## Mboat7, Leukocyte receptor cluster member 4, Rattus norvegicus

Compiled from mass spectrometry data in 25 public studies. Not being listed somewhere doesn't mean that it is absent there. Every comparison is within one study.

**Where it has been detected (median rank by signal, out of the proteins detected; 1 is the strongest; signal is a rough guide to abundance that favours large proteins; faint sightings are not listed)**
- cultured neuronal cells | rank 1900 of 6300 (1 study)
- INS-1E cells | rank 2500 of 10000 (1 study)
- medial amygdala | rank 1800 of 4500 (1 study)
- cardiac fibroblasts | rank 1500 of 2800 (1 study)
- NR8383 cells | rank 2300 of 6000 (1 study)
- cardiomyocytes | rank 1800 of 3000 (1 study)
- cardiomyocyte-neuron co-culture | rank 1600 of 2500 (1 study)
- hippocampus | rank 2700 of 5200 (6 studies, 1800 to 4300)
- liver | rank 2800 of 5600 (2 studies, 2000 to 3700)
- atrial cardiomyocytes | rank 2600 of 4400 (1 study)
- brain | rank 3100 of 6100 (2 studies, 2600 to 3600)
- INS-1 cells | rank 2800 of 4600 (1 study)
- frontal cortex | rank 3600 of 6700 (1 study)
- trigeminal ganglion | rank 3300 of 4800 (1 study)
- heart | rank 4300 of 6700 (1 study)
- bone marrow mesenchymal stromal cells | rank 4900 of 7300 (1 study)

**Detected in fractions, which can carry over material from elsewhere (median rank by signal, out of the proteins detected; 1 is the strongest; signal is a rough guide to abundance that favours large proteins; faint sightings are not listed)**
- INS-1E cells, membranes | rank 1100 of 9300 (1 study)
- liver, microsomes | rank 1500 of 5400 (1 study)

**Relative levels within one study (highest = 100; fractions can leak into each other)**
- angiotumoroids 100, microvascular fragment spheroids 87, tumor cell spheroids 49
- fractions of INS-1E cells: membranes 100, whole 37, nucleus 29

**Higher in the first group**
- angiotumoroid (tumor cells plus microvascular fragments) vs tumor cell spheroid, in angiotumoroids of primary rat breast tumor cells co-cultured with adipose-derived microvascular fragments in low-attachment culture vs spheroids of primary rat breast tumor cells grown in low-attachment culture: 2× (n=4)
- Tbx18 transduction vs GFP transduction, in neonatal rat ventricular myocytes in culture: 2× (n=5)

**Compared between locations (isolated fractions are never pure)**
- membrane fraction vs total lysate, in Rattus norvegicus INS-1E cells: 2.2× higher (n=3)